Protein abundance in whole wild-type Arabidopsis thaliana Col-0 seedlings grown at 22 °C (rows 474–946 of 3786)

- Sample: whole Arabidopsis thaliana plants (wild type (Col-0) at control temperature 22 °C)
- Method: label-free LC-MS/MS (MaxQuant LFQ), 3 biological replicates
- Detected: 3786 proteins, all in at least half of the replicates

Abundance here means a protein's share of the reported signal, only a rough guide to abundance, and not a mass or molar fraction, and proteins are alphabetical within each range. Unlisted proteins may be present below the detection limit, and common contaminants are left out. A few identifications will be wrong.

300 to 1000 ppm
- ACO4 (1-aminocyclopropane-1-carboxylate oxidase 4)
- ACR12 (ACT domain-containing protein ACR12)
- ADF10 (Actin-depolymerizing factor 10)
- ADH2 (Alcohol dehydrogenase class-3)
- AED3 (Aspartyl protease AED3)
- AER (NADPH-dependent oxidoreductase 2-alkenal reductase)
- AKR2A (Ankyrin repeat domain-containing protein 2A)
- ALAAT1 (Alanine aminotransferase 1, mitochondrial)
- ALDH11A3 (NADP-dependent glyceraldehyde-3-phosphate dehydrogenase)
- ALDH2B4 (Aldehyde dehydrogenase family 2 member B4, mitochondrial)
- APA1 (Aspartic proteinase A1)
- ASP1 (Aspartate aminotransferase, mitochondrial)
- At1g04420 (NAD(P)-linked oxidoreductase superfamily protein)
- At1g09620 (Leucine--tRNA ligase, cytoplasmic)
- At1g29670 (GDSL esterase/lipase At1g29670)
- At1g33590 (Leucine-rich repeat (LRR) family protein)
- At1g52740/H2AV/At4g13570 (Probable histone H2A variant 3)
- At1g67280 (Probable lactoylglutathione lyase, chloroplastic)
- At2g35040 (AICARFT/IMPCHase bienzyme family protein)
- At2g36580 (Pyruvate kinase)
- At2g43610 (Endochitinase At2g43610)
- At2g44790 (Uclacyanin-2)
- At2g47060 (Probable receptor-like protein kinase At2g47060)
- At3g20370 (TRAF-like family protein)
- At3g26450 (Major latex protein, putative)
- At3g49470 (Nascent polypeptide-associated complex subunit alpha-like protein 2)
- At4g00585 (Transmembrane protein)
- At4g18810 (At4g18810)
- At4g22670 (FAM10 family protein At4g22670)
- At4g24830 (Argininosuccinate synthase, chloroplastic)
- At5g01750 (Protein LURP-one-related 15)
- At5g08300 (Succinate--CoA ligase [ADP-forming] subunit alpha-1, mitochondrial)
- At5g11770 (NADH dehydrogenase [ubiquinone] iron-sulfur protein 7, mitochondrial)
- At5g13450 (ATP synthase subunit O, mitochondrial)
- At5g24490 (30S ribosomal protein)
- At5g27670 (Probable histone H2A.5)
- ATP4 (ATP synthase protein MI25)
- atpE (ATP synthase epsilon chain, chloroplastic)
- BGLU21 (Beta-glucosidase 21)
- CAD9 (Probable cinnamyl alcohol dehydrogenase 9)
- CCT4 (T-complex protein 1 subunit delta)
- CDC48A/CDC48E (Cell division control protein 48 homolog A)
- CHC1 (Clathrin heavy chain 1)
- CHLM (Magnesium protoporphyrin IX methyltransferase, chloroplastic)
- CLPP6 (ATP-dependent Clp protease proteolytic subunit 6, chloroplastic)
- CNX1 (Calnexin homolog 1)
- CPN10-2 (10 kDa chaperonin 2, chloroplastic)
- CRD1 (Magnesium-protoporphyrin IX monomethyl ester [oxidative] cyclase, chloroplastic)
- CSY4 (Citrate synthase 4, mitochondrial)
- CYFBP (Fructose-1,6-bisphosphatase, cytosolic)
- CYP73A5 (Trans-cinnamate 4-monooxygenase)
- CYS6 (Cysteine proteinase inhibitor 6)
- CYTC-2 (Cytochrome c-2)
- DAP (LL-diaminopimelate aminotransferase, chloroplastic)
- DGR2 (Protein DUF642 L-GALACTONO-1,4-LACTONE-RESPONSIVE GENE 2)
- DHAR3 (Glutathione S-transferase DHAR3, chloroplastic)
- DIM (Delta(24)-sterol reductase)
- DJ1A (Protein DJ-1 homolog A)
- EMB1144 (Chorismate synthase, chloroplastic)
- ERD14 (Dehydrin ERD14)
- F7A7.17 (Light-inducible protein ATLS1)
- FER3 (Ferritin-3, chloroplastic)
- FIB2 (rRNA 2'-O-methyltransferase fibrillarin 2)
- FQR1/At4g27270 (NAD(P)H dehydrogenase (quinone) FQR1)
- GAMMACA2 (Gamma carbonic anhydrase 2, mitochondrial)
- GDI2 (Guanosine nucleotide diphosphate dissociation inhibitor 2)
- GLL22 (GDSL esterase/lipase 22)
- GLL23 (Inactive GDSL esterase/lipase-like protein 23)
- GLN1-2 (Glutamine synthetase cytosolic isozyme 1-2)
- GSTU13 (Glutathione S-transferase U13)
- HAT (Zinc finger BED domain-containing protein DAYSLEEPER)
- HOL1 (Thiocyanate methyltransferase 1)
- HSP70-3 (Heat shock 70 kDa protein 3)
- HSP70-7 (Heat shock 70 kDa protein 7, chloroplastic)
- IMDH1 (3-isopropylmalate dehydrogenase 1, chloroplastic)
- KAS1 (3-oxoacyl-[acyl-carrier-protein] synthase I, chloroplastic)
- LACS4 (Long chain acyl-CoA synthetase 4)
- LHCA4 (Chlorophyll a-b binding protein 4, chloroplastic)
- LYSA2 (Diaminopimelate decarboxylase 2, chloroplastic)
- MCD7.8 (Pyruvate kinase)
- MDAR2 (Monodehydroascorbate reductase 2)
- MFC16.13 (Small nuclear ribonucleoprotein-associated protein)
- MLP329 (MLP-like protein 329)
- MLP423 (MLP-like protein 423)
- MOJ9.20 (Eukaryotic aspartyl protease family protein)
- MPPalpha1 (Probable mitochondrial-processing peptidase subunit alpha-1, mitochondrial)
- MS2 (5-methyltetrahydropteroyltriglutamate--homocysteine methyltransferase 2)
- MSD1 (Superoxide dismutase [Mn] 1, mitochondrial)
- MSR4 (Peptide methionine sulfoxide reductase A4, chloroplastic)
- ndhO (NAD(P)H-quinone oxidoreductase subunit O, chloroplastic)
- NDPK2 (Nucleoside diphosphate kinase II, chloroplastic)
- OOP (Organellar oligopeptidase A, chloroplastic/mitochondrial)
- PAE7 (Pectin acetylesterase 7)
- PAP1 (Probable plastid-lipid-associated protein 1, chloroplastic)
- PBE1 (Proteasome subunit beta type-5-A)
- PBP2 (PYK10-binding protein 2)
- PCAP1 (Plasma membrane-associated cation-binding protein 1)
- PDH2 (Pyruvate dehydrogenase E1 component subunit beta-1, mitochondrial)
- PDIL1-1 (Protein disulfide isomerase-like 1-1)
- PED1 (3-ketoacyl-CoA thiolase 2, peroxisomal)
- PEX11D (Peroxisomal membrane protein 11D)
- PGMP (Phosphoglucomutase, chloroplastic)
- PHS2 (Alpha-glucan phosphorylase 2, cytosolic)
- PIP1-1 (Aquaporin PIP1-1)
- PIP1.4 (Probable aquaporin PIP1-4)
- PLGG1 (Plastidal glycolate/glycerate translocator 1, chloroplastic)
- PPA6 (Soluble inorganic pyrophosphatase 6, chloroplastic)
- PPC1 (Phosphoenolpyruvate carboxylase 1)
- PSAK (Photosystem I reaction center subunit psaK, chloroplastic)
- PURA (Adenylosuccinate synthetase, chloroplastic)
- RBG2 (Glycine-rich RNA-binding protein 2, mitochondrial)
- RPL14B (Large ribosomal subunit protein eL14y)
- RPL17 (Large ribosomal subunit protein bL17c)
- RPL18B (Large ribosomal subunit protein eL18y)
- RPL26A (Large ribosomal subunit protein uL24z)
- RPL28 (Large ribosomal subunit protein bL28c)
- RPL31B/RPL31A (Large ribosomal subunit protein eL31y)
- rpl32 (Large ribosomal subunit protein bL32c)
- RPL36B (Large ribosomal subunit protein eL36y)
- RPL4D (Large ribosomal subunit protein uL4y)
- RPL7AA (Large ribosomal subunit protein eL8z)
- RPL7C (Large ribosomal subunit protein uL30x)
- RPS10 (Small ribosomal subunit protein uS10c)
- RPS11C (Small ribosomal subunit protein uS17x)
- rps12-A (Small ribosomal subunit protein uS12cz/uS12cy)
- rps14 (Small ribosomal subunit protein uS14c)
- RPS16-1 (Small ribosomal subunit protein bS16cy)
- rps18 (Small ribosomal subunit protein bS18c)
- RPS20 (Small ribosomal subunit protein bS20c)
- RPS23B/RPS23A (Small ribosomal subunit protein uS12y)
- RPS27A/RPS27B (Small ribosomal subunit protein eS27z)
- RPS31 (Small ribosomal subunit protein bTHXc)
- RPS3A (Small ribosomal subunit protein uS3z)
- RPS3AB (Small ribosomal subunit protein eS1y)
- RPT1A (26S proteasome regulatory subunit 7 homolog A)
- RPT3 (26S proteasome regulatory subunit 6B homolog)
- RPT4B (26S proteasome regulatory subunit S10B homolog B)
- RTNLB1 (Reticulon-like protein B1)
- SDH (Sorbitol dehydrogenase)
- SKU5 (Monocopper oxidase-like protein SKU5)
- STR16 (Thiosulfate sulfurtransferase 16, chloroplastic)
- TIC110 (Protein TIC110, chloroplastic)
- TIP1-1 (Aquaporin TIP1-1)
- TPT (Triose phosphate/phosphate translocator TPT, chloroplastic)
- TRA2 (Aldolase-type TIM barrel family protein)
- TRR14 (At4g10300)
- TRXM2 (Thioredoxin M2, chloroplastic)
- TSN1 (Ribonuclease TUDOR 1)
- UBC8/UBC10/UBC9 (Ubiquitin-conjugating enzyme E2 8)
- UGD3 (UDP-glucose 6-dehydrogenase 3)
- VDAC2 (Mitochondrial outer membrane protein porin 2)
- VTE3 (2-methyl-6-phytyl-1,4-hydroquinone methyltransferase, chloroplastic)
- XYL1 (Alpha-xylosidase 1)

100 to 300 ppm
- ACBP6 (Acyl-CoA-binding domain-containing protein 6)
- ACO1 (Aconitate hydratase 1)
- ACO2 (Aconitate hydratase 2, mitochondrial)
- ADF3 (Actin-depolymerizing factor 3)
- AIP1-2 (Actin-interacting protein 1-2)
- ALDH10A8 (Aminoaldehyde dehydrogenase ALDH10A8, chloroplastic)
- ALDH2C4 (Aldehyde dehydrogenase family 2 member C4)
- AMC4 (Metacaspase-4)
- AOC2 (Allene oxide cyclase 2, chloroplastic)
- APX3 (L-ascorbate peroxidase 3)
- APXT (L-ascorbate peroxidase T, chloroplastic)
- ARO2 (Armadillo repeat only 2)
- ASA1 (Anthranilate synthase alpha subunit 1, chloroplastic)
- ASN2 (Asparagine synthetase [glutamine-hydrolyzing] 2)
- ASPG1 (Protein ASPARTIC PROTEASE IN GUARD CELL 1)
- At1g03680 (Thioredoxin M1, chloroplastic)
- At1g09310 (T31J12.3 protein)
- At1g14345 (NAD(P)-linked oxidoreductase superfamily protein)
- At1g16080 (Nuclear protein)
- At1g30630 (Coatomer subunit epsilon-1)
- At1g62780 (Dimethylallyl, adenosine tRNA methylthiotransferase)
- At1g66430 (Probable fructokinase-6, chloroplastic)
- At1g73230 (Nascent polypeptide-associated complex subunit beta)
- At1g75280 (Isoflavone reductase homolog P3)
- At2g18110 (Elongation factor 1-delta 2)
- At2g20360 (NADH dehydrogenase [ubiquinone] 1 alpha subcomplex subunit 9, mitochondrial)
- At2g20420 (Succinate--CoA ligase [ADP-forming] subunit beta, mitochondrial)
- At2g21390 (Coatomer subunit alpha-2)
- At2g21870 (Probable ATP synthase 24 kDa subunit, mitochondrial)
- At2g30620 (Histone H1.2)
- At2g34250 (AT2G34250 protein)
- At2g34460 (Uncharacterized protein At2g34460, chloroplastic)
- At2g35410 (Putative chloroplast RNA binding protein)
- AT2S3 (2S seed storage protein 3)
- At3g08740 (Elongation factor P (EF-P) family protein)
- At3g11710 (Lysine--tRNA ligase, cytoplasmic)
- At3g11930 (Adenine nucleotide alpha hydrolases-like superfamily protein)
- At3g13930 (Dihydrolipoyllysine-residue acetyltransferase component 2 of pyruvate dehydrogenase complex, mitochondrial)
- At3g20680 (AT3g20680/F3H11_7)
- At3g20820 (Leucine-rich repeat (LRR) family protein)
- At3g22850 (Aluminum induced protein with YGL and LRDR motifs)
- At3g24170 (Glutathione reductase, cytosolic)
- At3g62120 (Proline--tRNA ligase, cytoplasmic)
- At3g62530 (ARM repeat superfamily protein)
- At3g63540 (Thylakoid lumenal 19 kDa protein, chloroplastic)
- At4g01870 (TolB protein-like protein)
- At4g02580 (NADH dehydrogenase [ubiquinone] flavoprotein 2, mitochondrial)
- At4g09670 (Uncharacterized oxidoreductase At4g09670)
- At4g10480 (Nascent polypeptide-associated complex subunit alpha-like protein 4)
- At4g12830 (AT4g12830/T20K18_180)
- At4g16260 (Probable glucan endo-1,3-beta-glucosidase At4g16260)
- At4g17560 (Large ribosomal subunit protein bL19cz)
- At4g27700 (Rhodanese-like domain-containing protein 14, chloroplastic)
- At4g29480 (AT4g29480/F17A13_300)
- At4g31490 (Coatomer subunit beta-2)
- At4g34450 (Coatomer subunit gamma)
- At4g39280 (Phenylalanine--tRNA ligase alpha subunit, cytoplasmic)
- At5g02240 (Uncharacterized protein At5g02240)
- At5g06060 (Tropinone reductase homolog At5g06060)
- At5g06290 (2-Cys peroxiredoxin BAS1-like, chloroplastic)
- At5g08530 (NADH dehydrogenase [ubiquinone] flavoprotein 1, mitochondrial)
- At5g10160 (3-hydroxyacyl-[acyl-carrier-protein] dehydratase)
- At5g14030 (Translocon-associated protein subunit beta)
- At5g17000 (2-alkenal reductase [NAD(P)(+)])
- At5g19440 (At5g19440)
- At5g27470 (Serine--tRNA ligase, cytoplasmic)
- At5g35170 (Adenylate kinase 5, chloroplastic)
- At5g39410 (Probable mitochondrial saccharopine dehydrogenase-like oxidoreductase At5g39410)
- At5g39570 (Uncharacterized protein At5g39570)
- At5g47840 (Adenylate kinase 2, chloroplastic)
- At5g51010 (Rubredoxin-like superfamily protein)
- ATPC (ATP synthase subunit gamma, mitochondrial)
- ATTI4 (Defensin-like protein 196)
- ATX1 (Copper transport protein ATX1)
- BAG7 (BAG family molecular chaperone regulator 7)
- BCAT3 (Branched-chain-amino-acid aminotransferase 3, chloroplastic)
- BCCP1 (Biotin carboxyl carrier protein of acetyl-CoA carboxylase 1, chloroplastic)
- BGLU44 (Beta-glucosidase 44)
- BIP1 (Heat shock 70 kDa protein BIP1)
- BOU (Mitochondrial carnitine/acylcarnitine carrier-like protein)
- BTR1 (Protein BTR1)
- BXL1 (Beta-D-xylosidase 1)
- CAD4 (Cinnamyl alcohol dehydrogenase 4)
- CAD7 (Cinnamyl alcohol dehydrogenase 7)
- CAO (Signal recognition particle 43 kDa protein, chloroplastic)
- CATHB3 (Cathepsin B-like protease 3)
- CBSX2 (CBS domain-containing protein CBSX2, chloroplastic)
- CBSX3 (CBS domain-containing protein CBSX3, mitochondrial)
- CCOAOMT1 (Caffeoyl-CoA O-methyltransferase 1)
- CCT2 (T-complex protein 1 subunit beta)
- CCT3 (T-complex protein 1 subunit gamma)
- CEQORH (Chloroplast envelope quinone oxidoreductase homolog)
- CHI-B (Basic endochitinase B)
- CHLD (Magnesium-chelatase subunit ChlD, chloroplastic)
- CIP1 (COP1-interactive protein 1)
- CLPP3 (ATP-dependent Clp protease proteolytic subunit 3, chloroplastic)
- CLPP5 (ATP-dependent Clp protease proteolytic subunit 5, chloroplastic)
- CLPR2 (ATP-dependent Clp protease proteolytic subunit-related protein 2, chloroplastic)
- CLPR3 (ATP-dependent Clp protease proteolytic subunit-related protein 3, chloroplastic)
- COR47 (Dehydrin COR47)
- CP29A (29 kDa ribonucleoprotein, chloroplastic)
- CPN60B2 (Chaperonin 60 subunit beta 2, chloroplastic)
- CRC (12S seed storage protein CRC)
- CXE12 (Probable carboxylesterase 12)
- CYC1-1 (Cytochrome c1 1, heme protein, mitochondrial)
- CYP74A (Allene oxide synthase, chloroplastic)
- CYTB5-D (Cytochrome B5 isoform D)
- DAAT (D-amino-acid transaminase, chloroplastic)
- DEGP1 (Protease Do-like 1, chloroplastic)
- DHAD (Dihydroxy-acid dehydratase, chloroplastic)
- DHS2 (Phospho-2-dehydro-3-deoxyheptonate aldolase 2, chloroplastic)
- DIT1 (Dicarboxylate transporter 1, chloroplastic)
- E1 ALPHA (Pyruvate dehydrogenase E1 component subunit alpha-1, mitochondrial)
- E1-BETA-2 (Pyruvate dehydrogenase E1 component subunit beta-3, chloroplastic)
- EBP1 (ERBB-3 BINDING PROTEIN 1)
- EIF2 (protein-synthesizing GTPase)
- EMB1467 (NADH dehydrogenase [ubiquinone] iron-sulfur protein 1, mitochondrial)
- EMB3003 (Dihydrolipoyllysine-residue acetyltransferase component 5 of pyruvate dehydrogenase complex, chloroplastic)
- EMB3004 (Bifunctional 3-dehydroquinate dehydratase/shikimate dehydrogenase, chloroplastic)
- EMB3147 (EMBRYO DEFECTIVE 3147)
- F24D7.19 (At1g63610)
- F24K9.7 (Eukaryotic translation initiation factor 3 subunit G)
- FAB2 (Stearoyl-[acyl-carrier-protein] 9-desaturase 7, chloroplastic)
- FFC (Signal recognition particle subunit SRP54, chloroplastic)
- FKBP16-4 (Peptidyl-prolyl cis-trans isomerase FKBP16-4, chloroplastic)
- FKBP62 (Peptidyl-prolyl cis-trans isomerase FKBP62)
- FNRL (F9L1.8 protein)
- FOLD2 (Bifunctional protein FolD 2)
- FRO1 (NADH dehydrogenase [ubiquinone] iron-sulfur protein 4, mitochondrial)
- FTRC (Ferredoxin-thioredoxin reductase catalytic chain, chloroplastic)
- FTSH8 (ATP-dependent zinc metalloprotease FTSH 8, chloroplastic)
- FUM1 (Fumarate hydratase 1, mitochondrial)
- GAD2 (Glutamate decarboxylase 2)
- GASA4 (Gibberellin-regulated protein 4)
- GDH1 (Glutamate dehydrogenase 1)
- GEP (Probable glutamyl endopeptidase, chloroplastic)
- GLB1 (Nitrogen regulatory protein P-II homolog)
- GLP4 (Germin-like protein subfamily 2 member 1)
- GLT1 (Glutamate synthase 1 [NADH], chloroplastic)
- GLYR1 (Glyoxylate/succinic semialdehyde reductase 1)
- GRF2 (14-3-3-like protein GF14 omega)
- GRF3 (14-3-3-like protein GF14 psi)
- GRF7 (14-3-3-like protein GF14 nu)
- GRF8 (14-3-3-like protein G-BOX factor 14 kappa)
- GRF9 (14-3-3-like protein GF14 mu)
- GRXS12 (Monothiol glutaredoxin-S12, chloroplastic)
- GSL-OH (Probable 2-oxoacid dependent dioxygenase)
- HEME1 (Uroporphyrinogen decarboxylase 1, chloroplastic)
- HRU1 (Adenine nucleotide alpha hydrolases-like superfamily protein)
- HSP70-10 (Heat shock 70 kDa protein 10, mitochondrial)
- HSP70-9 (Heat shock 70 kDa protein 9, mitochondrial)
- HXK1 (Hexokinase-1)
- IDH6 (Isocitrate dehydrogenase [NAD] catalytic subunit 6, mitochondrial)
- IMDH3 (3-isopropylmalate dehydrogenase 3, chloroplastic)
- IMPA2 (Importin subunit alpha-2)
- IPMS1 (2-isopropylmalate synthase 1, chloroplastic)
- IPP2 (Isopentenyl-diphosphate Delta-isomerase II, chloroplastic)
- ISPG (4-hydroxy-3-methylbut-2-en-1-yl diphosphate synthase (ferredoxin), chloroplastic)
- JAL22 (Jacalin-related lectin 22)
- JAL35 (Jacalin-related lectin 35)
- KETCH1 (ARM repeat superfamily protein)
- KRATOS (Transmembrane protein)
- LAP2 (Leucine aminopeptidase 2, chloroplastic)
- LIL3.1 (Light-harvesting complex-like protein 3 isotype 1, chloroplastic)
- LIL3.2 (Light-harvesting complex-like protein 3 isotype 2, chloroplastic)
- LOX2 (Lipoxygenase 2, chloroplastic)
- LPD2 (Dihydrolipoyl dehydrogenase 2, chloroplastic)
- LTA2 (Dihydrolipoyllysine-residue acetyltransferase component 4 of pyruvate dehydrogenase complex, chloroplastic)
- LTP2 (Non-specific lipid-transfer protein 2)
- MBF1B (Multiprotein-bridging factor 1b)
- MCCA (Methylcrotonoyl-CoA carboxylase subunit alpha, mitochondrial)
- MED24.18 (Thioredoxin family protein)
- MEE59 (AT4g37300/C7A10_60)
- MET1 (Protein MET1, chloroplastic)
- MP3 (Probable steroid-binding protein 3)
- MPC1 (Mitochondrial pyruvate carrier 1)
- MPC3/MPC2 (Mitochondrial pyruvate carrier 3)
- NAD7 (NADH dehydrogenase [ubiquinone] iron-sulfur protein 2)
- ndhF (NAD(P)H-quinone oxidoreductase subunit 5, chloroplastic)
- ndhH (NAD(P)H-quinone oxidoreductase subunit H, chloroplastic)
- NDHV (DUF2996 family protein)
- NIA2 (Nitrate reductase [NADH] 2)
- NMT2 (Phosphoethanolamine N-methyltransferase 2)
- NOP56 (Nucleolar protein 56)
- NRP1 (Nodulin-related protein 1)
- NTR2 (Thioredoxin reductase 2)
- NTRC (NADPH-dependent thioredoxin reductase 3)
- OASC (Cysteine synthase, mitochondrial)
- OVA3 (Glutamate--tRNA ligase, chloroplastic/mitochondrial)
- P23-1 (Co-chaperone protein p23-1)
- PAA1 (Proteasome subunit alpha type-6-A)
- PAC1 (Proteasome subunit alpha type-4-A)
- PAD2/PAD1 (Proteasome subunit alpha type-7-B)
- PAE2/PAE1 (Proteasome subunit alpha type-5-B)
- PAF1 (Proteasome subunit alpha type-1-A)
- PAP12 (Probable plastid-lipid-associated protein 12, chloroplastic)
- PAP2 (Probable plastid-lipid-associated protein 2, chloroplastic)
- PAP3 (Probable plastid-lipid-associated protein 3, chloroplastic)
- PATL1 (Patellin-1)
- PATL4 (Patellin-4)
- PBA1 (Proteasome subunit beta type-6)
- PDC1 (Pyruvate decarboxylase 1)
- PDF2.2 (Defensin-like protein 2)
- PDH-E1 ALPHA (Pyruvate dehydrogenase E1 component subunit alpha-3, chloroplastic)
- PDIL2-1 (Protein disulfide-isomerase like 2-1)
- PDX13 (Pyridoxal 5'-phosphate synthase subunit PDX1.3)
- PER45 (Peroxidase 45)
- PFP-ALPHA1 (Pyrophosphate--fructose 6-phosphate 1-phosphotransferase subunit alpha 1)
- PGI1 (Glucose-6-phosphate isomerase 1, chloroplastic)
- PHB3 (Prohibitin-3, mitochondrial)
- PHOS32 (Universal stress protein PHOS32)
- PHS1 (Alpha-glucan phosphorylase 1)
- PIN1 (Peptidyl-prolyl cis-trans isomerase Pin1)
- PIP1-3 (Aquaporin PIP1-3)
- PIP2-7 (Aquaporin PIP2-7)
- PKP1 (Plastidial pyruvate kinase 1, chloroplastic)
- PKP2 (Plastidial pyruvate kinase 2)
- PLC2 (Phosphoinositide phospholipase C 2)
- PME18 (Pectinesterase/pectinesterase inhibitor 18)
- PNSB2 (Photosynthetic NDH subunit of subcomplex B 2, chloroplastic)
- PORB (Protochlorophyllide reductase B, chloroplastic)
- PORC (Protochlorophyllide reductase C, chloroplastic)
- PP2A3 (Serine/threonine-protein phosphatase PP2A-3 catalytic subunit)
- PPOX1 (Protoporphyrinogen oxidase 1, chloroplastic)
- PPT1 (Phosphoenolpyruvate/phosphate translocator 1, chloroplastic)
- PREP1 (Presequence protease 1, chloroplastic/mitochondrial)
- PRXIIF (Peroxiredoxin-2F, mitochondrial)
- PSAT1 (Phosphoserine aminotransferase 1, chloroplastic)
- PSB27-1 (Photosystem II repair protein PSB27-H1, chloroplastic)
- PSB28 (Photosystem II reaction center PSB28 protein, chloroplastic)
- PSBT (Photosystem II 5 kDa protein, chloroplastic)
- PSRP5 (Large ribosomal subunit protein cL37)
- PTAC17 (At1g80480)
- RABA1E (Ras-related protein RABA1e)
- RABC1 (Ras-related protein RABC1)
- RABE1C (Ras-related protein RABE1c)
- RABG3F (Ras-related protein RABG3f)
- RACK1B (Small ribosomal subunit protein RACK1y)
- RAD23C (Ubiquitin receptor RAD23c)
- RAF1.1 (Rubisco accumulation factor 1.1, chloroplastic)
- RAF1.2 (Rubisco accumulation factor 1.2, chloroplastic)
- RANBP1A (Ran-binding protein 1 homolog a)
- RD2 (Adenine nucleotide alpha hydrolases-like superfamily protein)
- REC1 (Protein REDUCED CHLOROPLAST COVERAGE 1)
- RER4 (Protein RETICULATA-RELATED 4, chloroplastic)
- RGGB (RGG repeats nuclear RNA binding protein B)
- RH3 (DEAD-box ATP-dependent RNA helicase 3, chloroplastic)
- RH56/RH15 (DEAD-box ATP-dependent RNA helicase 56)
- RICE1 (Protein RISC-INTERACTING CLEARING 3'-5' EXORIBONUCLEASE 1)
- RPL10AB (Large ribosomal subunit protein uL1y)
- RPL24 (Large ribosomal subunit protein uL24c)
- RPL29 (Large ribosomal subunit protein uL29c)
- RPL31 (Large ribosomal subunit protein bL31c)
- RPL34B (Large ribosomal subunit protein eL34y)
- RPL38A (Large ribosomal subunit protein eL38z/eL38y)
- RPL39A (Large ribosomal subunit protein eL39z/eL39x)
- RPL8C (Large ribosomal subunit protein uL2x)
- RPN11 (26S proteasome non-ATPase regulatory subunit 14 homolog)
- RPN1A (26S proteasome non-ATPase regulatory subunit 2 homolog A)
- RPN2A (26S proteasome non-ATPase regulatory subunit 1 homolog A)
- RPN5A/RPN5B (26S proteasome non-ATPase regulatory subunit 12 homolog A)
- rpoA (DNA-directed RNA polymerase subunit alpha)
- RPS10B (Small ribosomal subunit protein eS10y)
- RPS10C (Small ribosomal subunit protein eS10x)
- RPS12A (Small ribosomal subunit protein eS12z)
- RPS20B (Small ribosomal subunit protein uS10y)
- RPS24A (Small ribosomal subunit protein eS24z)
- RPS25B (Small ribosomal subunit protein eS25y)
- RPS28A (Small ribosomal subunit protein eS28z/eS28y)
- rps8 (Small ribosomal subunit protein uS8c)
- RPT2A (26S proteasome regulatory subunit 4 homolog A)
- SAHH2 (Adenosylhomocysteinase 2)
- SAR1A (Small COPII coat GTPase SAR1A)
- SDH1-1 (Succinate dehydrogenase [ubiquinone] flavoprotein subunit 1, mitochondrial)
- SEH (soluble epoxide hydrolase)
- SFGH (S-formylglutathione hydrolase)
- SKS5 (AT1G76160 protein)
- SKS6 (SKU5-similar 6)
- SOT17 (Cytosolic sulfotransferase 17)
- SPP (Stromal processing peptidase, chloroplastic)
- SPS1 (Sucrose-phosphate synthase 1)
- STR9 (Rhodanese-like domain-containing protein 9, chloroplastic)
- SUMO2 (Small ubiquitin-related modifier 2)
- SVR3 (Putative elongation factor TypA-like SVR3, chloroplastic)
- T11I11.160 (AT4g34920/F11I11_160)
- T24C20_20 (AT3G48140 protein)
- THFS (Formate--tetrahydrofolate ligase)
- TIC55 (Protein TIC 55, chloroplastic)
- TIC62 (Protein TIC 62, chloroplastic)
- TIF3A1 (Eukaryotic translation initiation factor 3 subunit A)
- TIF3E1 (Eukaryotic translation initiation factor 3 subunit E)
- TIF3I1 (Eukaryotic translation initiation factor 3 subunit I)
- TIG (Trigger factor-like protein TIG, Chloroplastic)
- TIL (Temperature-induced lipocalin-1)
- TLL1 (Triacylglycerol lipase-like 1)
- TOC75-3 (Protein TOC75-3, chloroplastic)
- TPL (Protein TOPLESS)
- TPP2 (Tripeptidyl-peptidase 2)
- TSB1 (Tryptophan synthase beta chain 1, chloroplastic)
- TSN2 (Ribonuclease TUDOR 2)
- TUBB4 (Tubulin beta-4 chain)
- TUBB9 (Tubulin beta-9 chain)
- UBA1 (Ubiquitin-activating enzyme E1 1)
- UCR1-1/UCR1-2 (Cytochrome b-c1 complex subunit Rieske-1, mitochondrial)
- UGD2 (UDP-glucose 6-dehydrogenase 2)
- UGT78D1 (Flavonol-3-O-rhamnosyltransferase)
- UP3 (Stress-response A/B barrel domain-containing protein UP3)
- UPP (Uracil phosphoribosyltransferase, chloroplastic)
- VAMP721 (Vesicle-associated membrane protein 721)
- VEP1 (3-oxo-Delta(4,5)-steroid 5-beta-reductase)
- VHA-a3 (V-type proton ATPase subunit a3)
- VHA-C (V-type proton ATPase subunit C)
- VHA-D (V-type proton ATPase subunit D)
- VHA-d2 (V-type proton ATPase subunit d2)
- VHA-H (V-type proton ATPase subunit H)
- WIN1 (Acetylornithine aminotransferase, chloroplastic/mitochondrial)
- XTH7 (Probable xyloglucan endotransglucosylase/hydrolase protein 7)
- YMF19 (ATP synthase protein YMF19)
- ZDS1 (Zeta-carotene desaturase, chloroplastic/chromoplastic)
- ZEP (Zeaxanthin epoxidase, chloroplastic)